Title: CHLRE_12g503300v5 – phosphoribosylaminoimidazole carboxylase, Chlamydomonas reinhardtii

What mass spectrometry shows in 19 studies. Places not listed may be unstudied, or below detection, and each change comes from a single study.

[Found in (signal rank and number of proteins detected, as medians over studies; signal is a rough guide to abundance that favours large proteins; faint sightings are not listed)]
- cultured cells — no. 840 of 2600 (18 studies, middle half 590 to 1000)

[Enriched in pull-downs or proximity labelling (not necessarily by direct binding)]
- uL5c-HA pull-down vs untagged control, both at 25 °C, in anti-HA pull-downs of plastid ribosomes (uL5c-HA) from Chlamydomonas reinhardtii CC-1690 cells vs anti-HA pull-downs from Chlamydomonas reinhardtii CC-1690 cells without HA-tagged protein: 9.3× (n=3)
- uL5c-HA pull-down vs untagged control, both after 15 min at 40 °C, in anti-HA pull-downs of plastid ribosomes (uL5c-HA) from Chlamydomonas reinhardtii CC-1690 cells vs anti-HA pull-downs from Chlamydomonas reinhardtii CC-1690 cells without HA-tagged protein: 5.8× (n=3)